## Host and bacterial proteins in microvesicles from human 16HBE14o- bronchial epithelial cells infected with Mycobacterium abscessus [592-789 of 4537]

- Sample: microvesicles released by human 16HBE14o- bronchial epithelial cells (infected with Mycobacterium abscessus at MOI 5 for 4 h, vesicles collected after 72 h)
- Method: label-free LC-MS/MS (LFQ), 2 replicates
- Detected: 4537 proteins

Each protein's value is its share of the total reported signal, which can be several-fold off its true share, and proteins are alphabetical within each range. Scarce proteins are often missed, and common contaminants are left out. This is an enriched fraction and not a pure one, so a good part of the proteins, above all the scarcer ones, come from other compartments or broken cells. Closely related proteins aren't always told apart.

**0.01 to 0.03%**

| gene name | name | matched species | known location |
| --- | --- | --- | --- |
| ABCE1 | ATP-binding cassette sub-family E member 1 | Homo sapiens | cytoplasm and mitochondrion |
| ACAT2 | Acetyl-CoA acetyltransferase, cytosolic | Homo sapiens | cytoplasm and cytosol |
| ACLY | ATP-citrate synthase | Homo sapiens | cytoplasm and cytosol |
| ACP1 | Low molecular weight phosphotyrosine protein phosphatase | Homo sapiens | cytoplasm |
| ANXA3 | Annexin A3 | Homo sapiens |  |
| ARHGDIA | Rho GDP-dissociation inhibitor 1 | Homo sapiens | cytoplasm |
| ATP1B1 | Sodium/potassium-transporting ATPase subunit beta-1 | Homo sapiens | cell membrane and apical cell membrane |
| BLVRB | Flavin reductase (NADPH) | Homo sapiens | cytoplasm |
| BOLA2 | BolA-like protein 2 | Homo sapiens | cytoplasm and nucleus |
| CACYBP | Calcyclin-binding protein | Homo sapiens | nucleus and cytoplasm |
| CALU | Calumenin | Homo sapiens | endoplasmic reticulum and Golgi |
| CAPN2 | Calpain-2 catalytic subunit | Homo sapiens | cytoplasm and cell membrane |
| CAPZA1 | F-actin-capping protein subunit alpha-1 | Homo sapiens | cytoplasm and cytoskeleton |
| CNBP | CCHC-type zinc finger nucleic acid binding protein | Homo sapiens | nucleus and cytoplasm |
| COTL1 | Coactosin-like protein | Homo sapiens | cytoplasm and cytoskeleton |
| COX5B | Cytochrome c oxidase subunit 5B, mitochondrial | Homo sapiens | mitochondrion |
| CPNE1 | Copine-1 | Homo sapiens | nucleus and cytoplasm |
| CS | Citrate synthase, mitochondrial | Homo sapiens | mitochondrion |
| CSE1L | Exportin-2 | Homo sapiens | cytoplasm and nucleus |
| CTPS1 | CTP synthase 1 | Homo sapiens | cytoplasm and cytosol |
| CYB5B | Cytochrome b5 type B | Homo sapiens | mitochondrion |
| dapD | 2,3,4,5-tetrahydropyridine-2,6-dicarboxylate N-succinyltransferase | Mycobacteroides abscessus |  |
| DARS1 | Aspartate--tRNA ligase, cytoplasmic | Homo sapiens | cytoplasm and cytosol |
| DBI | Acyl-CoA-binding protein | Homo sapiens | endoplasmic reticulum and Golgi |
| DNAJA1 | DnaJ homolog subfamily A member 1 | Homo sapiens | membrane and cytoplasm |
| dnaN | Beta sliding clamp | Mycobacteroides abscessus |  |
| DPYSL2 | Dihydropyrimidinase-related protein 2 | Homo sapiens | cytoplasm and cytosol |
| DYNC1H1 | Cytoplasmic dynein 1 heavy chain 1 | Homo sapiens | cytoplasm and cytoskeleton |
| EIF2S2 | Eukaryotic translation initiation factor 2 subunit 2 | Homo sapiens | cytoplasm and cytosol |
| EIF4G1 | Eukaryotic translation initiation factor 4 gamma 1 | Homo sapiens | cytoplasm and nucleus |
| ELOB | Elongin-B | Homo sapiens | nucleus |
| ERH | Enhancer of rudimentary homolog | Homo sapiens | nucleus |
| ERO1A | ERO1-like protein alpha | Homo sapiens | endoplasmic reticulum and Golgi |
| ERP44 | Endoplasmic reticulum resident protein 44 | Homo sapiens | endoplasmic reticulum |
| FDPS | Farnesyl pyrophosphate synthase | Homo sapiens | cytoplasm |
| ffh | Signal recognition particle protein | Mycobacteroides abscessus |  |
| FKBP1A | Peptidyl-prolyl cis-trans isomerase FKBP1A | Homo sapiens | cytoplasm and cytosol |
| FKBP2 | Peptidyl-prolyl cis-trans isomerase FKBP2 | Homo sapiens | endoplasmic reticulum |
| FKBP4 | Peptidyl-prolyl cis-trans isomerase FKBP4 | Homo sapiens | cytoplasm and cytosol |
| FUS | RNA-binding protein FUS | Homo sapiens | nucleus |
| GART | Trifunctional purine biosynthetic protein adenosine-3 | Homo sapiens |  |
| GFPT1 | Glutamine--fructose-6-phosphate aminotransferase [isomerizing] 1 | Homo sapiens |  |
| GNB1 | Guanine nucleotide-binding protein G(I)/G(S)/G(T) subunit beta-1 | Homo sapiens |  |
| GNG12 | Guanine nucleotide-binding protein G(I)/G(S)/G(O) subunit gamma-12 | Homo sapiens | cell membrane |
| GSN | Gelsolin | Homo sapiens | cytoplasm and cytoskeleton |
| GSTZ1 | Maleylacetoacetate isomerase | Homo sapiens | cytoplasm |
| gyrA | DNA gyrase subunit A | Mycobacteroides abscessus |  |
| gyrB | DNA gyrase subunit B | Mycobacteroides abscessus |  |
| H1-0 | Histone H1.0 | Homo sapiens | nucleus and chromosome |
| H1-2 | Histone H1.2 | Homo sapiens | nucleus and chromosome |
| HNRNPF | Heterogeneous nuclear ribonucleoprotein F | Homo sapiens | nucleus and nucleoplasm |
| HNRNPH3 | Heterogeneous nuclear ribonucleoprotein H3 | Homo sapiens | nucleus |
| HNRNPL | Heterogeneous nuclear ribonucleoprotein L | Homo sapiens | nucleus and nucleoplasm |
| HSPH1 | Heat shock protein 105 kDa | Homo sapiens | cytoplasm |
| ICAM1 | Intercellular adhesion molecule 1 | Homo sapiens | membrane |
| IGF2BP1 | Insulin-like growth factor 2 mRNA-binding protein 1 | Homo sapiens | nucleus and cytoplasm |
| ITGAV | Integrin alpha-V | Homo sapiens | cell membrane and cell junction |
| ITGB1 | Integrin beta-1 | Homo sapiens | cell membrane and cell projection |
| ITGB6 | Integrin beta-6 | Homo sapiens | cell membrane and cell junction |
| JUP | Junction plakoglobin | Homo sapiens | cell junction and adherens junction |
| KIF23 | Kinesin-like protein KIF23 | Homo sapiens | nucleus and cytoplasm |
| KPNA6 | Importin subunit alpha-7 | Homo sapiens |  |
| LAMP1 | Lysosome-associated membrane glycoprotein 1 | Homo sapiens | lysosome and endosome membrane |
| LASP1 | LIM and SH3 domain protein 1 | Homo sapiens | cytoplasm and cell cortex |
| LMAN2 | Vesicular integral-membrane protein VIP36 | Homo sapiens | endoplasmic reticulum and Golgi |
| LOXL2 | Lysyl oxidase homolog 2 | Homo sapiens | secreted and extracellular space |
| LRRC59 | Leucine-rich repeat-containing protein 59 | Homo sapiens | microsome membrane and endoplasmic reticulum |
| MAB_0065c | Probable acyl-CoA dehydrogenase (FadE) | Mycobacteroides abscessus |  |
| MAB_0111c | Uncharacterized protein | Mycobacteroides abscessus |  |
| MAB_0180 | Polyketide synthase PKS13 | Mycobacteroides abscessus |  |
| MAB_0204c | Bacterial proteasome activator | Mycobacteroides abscessus |  |
| MAB_0568 | RNA polymerase-binding transcription factor CarD | Mycobacteroides abscessus |  |
| MAB_0667 | Hypothetical heavy metal transport/detoxification protein | Mycobacteroides abscessus |  |
| MAB_0676c | Hypothetical HIT-like (Histidine triad) protein | Mycobacteroides abscessus |  |
| MAB_0740c | Sulfurtransferase | Mycobacteroides abscessus |  |
| MAB_0754c | Probable fatty acid desaturase | Mycobacteroides abscessus |  |
| MAB_0872 | Probable cold shock-like protein B CspB | Mycobacteroides abscessus |  |
| MAB_0931c | Glyoxalase/bleomycin resistance protein | Mycobacteroides abscessus |  |
| MAB_1079 | Molybdopterin biosynthesis protein | Mycobacteroides abscessus |  |
| MAB_1180c | Transmembrane protein | Mycobacteroides abscessus |  |
| MAB_1237 | Possible acyl-[acyl-carrier protein] desaturase DesA2 | Mycobacteroides abscessus |  |
| MAB_1298c | FHA domain-containing protein | Mycobacteroides abscessus |  |
| MAB_1318c | Probable catechol-o-methyltransferase | Mycobacteroides abscessus |  |
| MAB_1361c | Putative O-methyltransferase MAB_1361c | Mycobacteroides abscessus |  |
| MAB_1393c | Multifunctional 2-oxoglutarate metabolism enzyme | Mycobacteroides abscessus |  |
| MAB_1436 | Threonine synthase | Mycobacteroides abscessus |  |
| MAB_1463 | Probable acetyl-CoA acetyltransferase | Mycobacteroides abscessus |  |
| MAB_1479 | Possible thiamineS | Mycobacteroides abscessus |  |
| MAB_1561 | Probable NAD-dependent glutamate dehydrogenase | Mycobacteroides abscessus |  |
| MAB_1572 | DSBA oxidoreductase | Mycobacteroides abscessus |  |
| MAB_1574 | Ribose-5-phosphate isomerase B | Mycobacteroides abscessus |  |
| MAB_1594 | Probable ferredoxin oxidoreductase, alpha subunit | Mycobacteroides abscessus |  |
| MAB_1614 | Uncharacterized protein | Mycobacteroides abscessus |  |
| MAB_1703 | Probable aminotransferase | Mycobacteroides abscessus |  |
| MAB_1711c | DUF5642 domain-containing protein | Mycobacteroides abscessus |  |
| MAB_1876c | Probable propionyl-CoA carboxylase beta chain 6 | Mycobacteroides abscessus |  |
| MAB_1915 | Acyl-AMP synthetase | Mycobacteroides abscessus |  |
| MAB_1920 | Glutamine synthetase | Mycobacteroides abscessus |  |
| MAB_2103 | YbhB/YbcL family Raf kinase inhibitor-like protein | Mycobacteroides abscessus |  |
| MAB_2321 | Translation initiation factor IF-3 | Mycobacteroides abscessus |  |
| MAB_2408c | von Willebrand factor, type A | Mycobacteroides abscessus |  |
| MAB_2421c | PknH-like extracellular domain-containing protein | Mycobacteroides abscessus |  |
| MAB_2429c | NADH:ubiquinone reductase (non-electrogenic) | Mycobacteroides abscessus |  |
| MAB_2432c | Short chain dehydrogenase/reductase | Mycobacteroides abscessus |  |
| MAB_2436 | Alanine and proline-rich secreted protein Apa | Mycobacteroides abscessus |  |
| MAB_2473c | N-acetyltransferase domain-containing protein | Mycobacteroides abscessus |  |
| MAB_2560 | LGFP repeat | Mycobacteroides abscessus |  |
| MAB_2662 | thioredoxin-dependent peroxiredoxin | Mycobacteroides abscessus |  |
| MAB_2692c | Nitroreductase | Mycobacteroides abscessus |  |
| MAB_2712c | Methylmalonyl-CoA mutase small subunit | Mycobacteroides abscessus |  |
| MAB_2747c | Probable conserved ABC transporter, ATP-binding protein | Mycobacteroides abscessus |  |
| MAB_2814 | Probable lipase LipH | Mycobacteroides abscessus |  |
| MAB_3029 | Iron-dependent repressor IdeR | Mycobacteroides abscessus |  |
| MAB_3400 | alcohol dehydrogenase (NADP(+)) | Mycobacteroides abscessus |  |
| MAB_3481 | Probable acyl-CoA dehydrogenase FadE | Mycobacteroides abscessus |  |
| MAB_3495 | Haemophore haem-binding domain-containing protein | Mycobacteroides abscessus |  |
| MAB_3618c | Probable acyl-CoA dehydrogenase fadE25 | Mycobacteroides abscessus |  |
| MAB_3648 | 2-oxoadipate dioxygenase/decarboxylase | Mycobacteroides abscessus |  |
| MAB_3674 | Probable succinate dehydrogenase, hydrophobic membrane anchor protein SdhD | Mycobacteroides abscessus |  |
| MAB_3675 | Succinate dehydrogenase flavoprotein subunit | Mycobacteroides abscessus |  |
| MAB_3693c | Possible oxidoreductase | Mycobacteroides abscessus |  |
| MAB_3720c | Inosine-5'-monophosphate dehydrognase GuaB3 | Mycobacteroides abscessus |  |
| MAB_3801c | VCBS repeat-containing protein | Mycobacteroides abscessus |  |
| MAB_3839c | Transcriptional regulator, AsnC family | Mycobacteroides abscessus |  |
| MAB_3842 | Probable cationic amino acid transport integral membrane protein | Mycobacteroides abscessus |  |
| MAB_3896c | UPF0336 protein MAB_3896c | Mycobacteroides abscessus |  |
| MAB_4111c | Epimerase/dehydratase | Mycobacteroides abscessus |  |
| MAB_4420 | Uncharacterized protein | Mycobacteroides abscessus |  |
| MAB_4437 | Broad-specificity linear acyl-CoA dehydrogenase FadE5 | Mycobacteroides abscessus |  |
| MAB_4474 | DUF3068 domain-containing protein | Mycobacteroides abscessus |  |
| MAB_4542c | Regulated in copper repressor | Mycobacteroides abscessus |  |
| MAB_4657c | Short-chain dehydrogenase/reductase | Mycobacteroides abscessus |  |
| MAB_4702c | Low molecular weight t-cell antigen tb8.4 | Mycobacteroides abscessus |  |
| MAB_4744c | DSBA oxidoreductase | Mycobacteroides abscessus |  |
| MAB_4924 | Proline-rich 28 kDa antigen | Mycobacteroides abscessus |  |
| MAB_4940 | Thioredoxin reductase | Mycobacteroides abscessus |  |
| MAB_4952c | R3H domain-containing protein | Mycobacteroides abscessus |  |
| MAPRE1 | Microtubule-associated protein RP/EB family member 1 | Homo sapiens | cytoplasm and cytoskeleton |
| mqo | Probable malate:quinone oxidoreductase | Mycobacteroides abscessus |  |
| MRPL13 | Large ribosomal subunit protein uL13m | Homo sapiens | mitochondrion |
| MTHFD1 | C-1-tetrahydrofolate synthase, cytoplasmic | Homo sapiens | cytoplasm |
| MYO1C | Unconventional myosin-Ic | Homo sapiens | cytoplasm and nucleus |
| MYOF | Myoferlin | Homo sapiens | cell membrane and nucleus |
| NAA50 | N-alpha-acetyltransferase 50 | Homo sapiens | cytoplasm and nucleus |
| NPEPPS | Puromycin-sensitive aminopeptidase | Homo sapiens | cytoplasm and cytosol |
| OLA1 | Obg-like ATPase 1 | Homo sapiens | cytoplasm and nucleus |
| OTUB1 | Ubiquitin thioesterase OTUB1 | Homo sapiens | cytoplasm |
| pepA | Probable cytosol aminopeptidase | Mycobacteroides abscessus |  |
| PGRMC1 | Membrane-associated progesterone receptor component 1 | Homo sapiens | microsome membrane and smooth endoplasmic reticulum membrane |
| PHGDH | D-3-phosphoglycerate dehydrogenase | Homo sapiens |  |
| PLS3 | Plastin-3 | Homo sapiens | cytoplasm |
| PPP1CA | Serine/threonine-protein phosphatase PP1-alpha catalytic subunit | Homo sapiens | cytoplasm and nucleus |
| PPP2CA | Serine/threonine-protein phosphatase 2A catalytic subunit alpha isoform | Homo sapiens | cytoplasm and nucleus |
| PRDX3 | Thioredoxin-dependent peroxide reductase, mitochondrial | Homo sapiens | mitochondrion and cytoplasm |
| PRKAG1 | 5'-AMP-activated protein kinase subunit gamma-1 | Homo sapiens |  |
| PRKCSH | Glucosidase 2 subunit beta | Homo sapiens | endoplasmic reticulum |
| PSMA1 | Proteasome subunit alpha type-1 | Homo sapiens | cytoplasm and nucleus |
| PSMA3 | Proteasome subunit alpha type-3 | Homo sapiens | cytoplasm and nucleus |
| PSMB4 | Proteasome subunit beta type-4 | Homo sapiens | cytoplasm and nucleus |
| PSMB6 | Proteasome subunit beta type-6 | Homo sapiens | cytoplasm and nucleus |
| PSMC1 | 26S proteasome regulatory subunit 4 | Homo sapiens | cytoplasm and nucleus |
| PSMC2 | 26S proteasome regulatory subunit 7 | Homo sapiens | cytoplasm |
| PSMC6 | 26S proteasome regulatory subunit 10B | Homo sapiens | cytoplasm and nucleus |
| PSME2 | Proteasome activator complex subunit 2 | Homo sapiens |  |
| PTBP1 | Polypyrimidine tract-binding protein 1 | Homo sapiens | nucleus |
| RAD23B | UV excision repair protein RAD23 homolog B | Homo sapiens | nucleus and cytoplasm |
| RALB | Ras-related protein Ral-B | Homo sapiens | cell membrane and midbody |
| rbpA | RNA polymerase-binding protein RbpA | Mycobacteroides abscessus |  |
| RPL37A | Large ribosomal subunit protein eL43 | Homo sapiens | cytoplasm |
| rplQ | Large ribosomal subunit protein bL17 | Mycobacteroides abscessus |  |
| RPN2 | Dolichyl-diphosphooligosaccharide--protein glycosyltransferase subunit 2 | Homo sapiens | endoplasmic reticulum |
| RPS15 | Small ribosomal subunit protein uS19 | Homo sapiens | cytoplasm |
| RPS17 | Small ribosomal subunit protein eS17 | Homo sapiens | cytoplasm and nucleus |
| RPS21 | Small ribosomal subunit protein eS21 | Homo sapiens | cytoplasm and cytosol |
| RPS28 | Small ribosomal subunit protein eS28 | Homo sapiens | cytoplasm and cytosol |
| RTN3 | Reticulon-3 | Homo sapiens | endoplasmic reticulum and Golgi |
| RUVBL2 | RuvB-like 2 | Homo sapiens | nucleus and nucleoplasm |
| S100A14 | Protein S100-A14 | Homo sapiens | cytoplasm |
| SEC61A1 | Protein transport protein Sec61 subunit alpha isoform 1 | Homo sapiens | endoplasmic reticulum |
| SEC61B | Protein transport protein Sec61 subunit beta | Homo sapiens | endoplasmic reticulum |
| SEPTIN2 | Septin-2 | Homo sapiens | cytoplasm and cytoskeleton |
| SLC2A1 | Solute carrier family 2, facilitated glucose transporter member 1 | Homo sapiens | cell membrane and melanosome |
| SLC7A5 | Large neutral amino acids transporter small subunit 1 | Homo sapiens | apical cell membrane and cell membrane |
| SNRPD3 | Small nuclear ribonucleoprotein Sm D3 | Homo sapiens | cytoplasm and cytosol |
| SRSF6 | Serine/arginine-rich splicing factor 6 | Homo sapiens | nucleus |
| SSBP1 | Single-stranded DNA-binding protein, mitochondrial | Homo sapiens | mitochondrion |
| SUPV3L1 | ATP-dependent RNA helicase SUPV3L1, mitochondrial | Homo sapiens | nucleus and mitochondrion |
| SURF6 | Surfeit locus protein 6 | Homo sapiens | nucleus and nucleoplasm |
| TECR | Very-long-chain enoyl-CoA reductase | Homo sapiens | endoplasmic reticulum |
| TFG | Protein TFG | Homo sapiens | endoplasmic reticulum |
| TMX1 | Thioredoxin-related transmembrane protein 1 | Homo sapiens | endoplasmic reticulum and mitochondrion |
| topA | DNA topoisomerase 1 | Mycobacteroides abscessus |  |
| TPM2 | Tropomyosin beta chain | Homo sapiens | cytoplasm and cytoskeleton |
| TUBB6 | Tubulin beta-6 chain | Homo sapiens | cytoplasm and cytoskeleton |
| U2AF2 | Splicing factor U2AF 65 kDa subunit | Homo sapiens | nucleus |
| UQCRC1 | Cytochrome b-c1 complex subunit 1, mitochondrial | Homo sapiens | mitochondrion |
| UQCRC2 | Cytochrome b-c1 complex subunit 2, mitochondrial | Homo sapiens | mitochondrion |
| VDAC3 | Non-selective voltage-gated ion channel VDAC3 | Homo sapiens | mitochondrion and membrane |